== Arabidopsis thaliana seedling roots after 6 h on 300 mM mannitol compared with control plates ==

Arabidopsis thaliana Col-0 seedlings were moved from half-strength Murashige and Skoog agar to plates containing 300 mM mannitol or to control plates. Roots were harvested 6 h later. Mannitol imposes osmotic stress that mimics drought, a condition in which abscisic acid signalling drives much of the response.

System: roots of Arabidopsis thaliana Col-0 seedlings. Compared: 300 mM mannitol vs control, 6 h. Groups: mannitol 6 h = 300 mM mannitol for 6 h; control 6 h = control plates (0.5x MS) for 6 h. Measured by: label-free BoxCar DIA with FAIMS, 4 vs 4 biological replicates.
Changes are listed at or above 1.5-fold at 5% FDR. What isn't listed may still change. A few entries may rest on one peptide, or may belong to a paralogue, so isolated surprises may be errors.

Of 7699 proteins compared, 9 were higher and 7 lower in “mannitol 6 h” than in “control 6 h”.

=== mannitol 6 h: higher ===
gene,protein,fold,replicates_agreeing
LECRK31,Probable inactive L-type lectin-domain containing receptor kinase III.1,20-fold,2/2
FMOGS-OX4,Flavin-containing monooxygenase FMO GS-OX4,3-fold,4/4
CEN,Protein CENTRORADIALIS-like,2.1-fold,4/4
SUS1,Sucrose synthase 1,1.9-fold,4/4

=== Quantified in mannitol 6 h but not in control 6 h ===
symbol,protein_name,replicates_detected
C/VIF1,Cell wall / vacuolar inhibitor of fructosidase 1,4/4
LAC17,Laccase-17,4/4
At3g57590,F-box protein At3g57590,4/4
RAB18,Dehydrin Rab18,4/4
SAG113,Probable protein phosphatase 2C 78,4/4

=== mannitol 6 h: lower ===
gene,description,fold,replicates_agreeing
RPL5,Large ribosomal subunit protein uL5c,2.9-fold,4/4
RFS6,Probable galactinol--sucrose galactosyltransferase 6,2.5-fold,4/4

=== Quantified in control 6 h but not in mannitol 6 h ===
id,description,replicates_detected
MIOX2,Inositol oxygenase 2,4/4
RPL35,Large ribosomal subunit protein bL35c,4/4
At2g21530,SMAD/FHA domain-containing protein,4/4
At5g54780,Ypt/Rab-GAP domain of gyp1p superfamily protein,4/4
AT1G74675,transmembrane protein,4/4

The ABA-inducible dehydrin RAB18 and the senescence-associated phosphatase SAG113 appear only in treated roots, and sucrose synthase SUS1 increases. Inositol oxygenase MIOX2, which breaks down myo-inositol, was not detected in treated roots, consistent with the retention of compatible solutes. The plastid ribosomal proteins RPL5 and RPL35 decrease.